== Plasma metabolites in mild profilin allergy compared with non-allergic adults (human, GC-MS) ==

Plasma was collected before an oral profilin challenge from adults with grass-pollen allergy and profilin sensitisation, and from non-allergic controls. Patients were graded by clinical history and challenge response, with the grouping further refined using a statistical model built on the metabolomic data. Derivatised plasma metabolites were measured by gas chromatography–mass spectrometry.

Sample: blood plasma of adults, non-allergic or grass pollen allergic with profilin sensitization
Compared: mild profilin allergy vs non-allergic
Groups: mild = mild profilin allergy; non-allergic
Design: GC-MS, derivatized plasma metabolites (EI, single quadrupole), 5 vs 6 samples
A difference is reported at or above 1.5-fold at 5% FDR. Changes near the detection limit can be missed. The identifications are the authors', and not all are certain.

Of 31 compounds compared, none was higher and 1 lower in “mild” than in “non-allergic”.

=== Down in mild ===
Trihydroxybutyric acid; 2.2×, 5/5 agree, q=0.04

Trihydroxybutyric acid, a sugar-acid breakdown product, is lower in the mild group. Because group membership was partly refined using metabolomic data, differences between groups are not fully independent of how the groups were defined.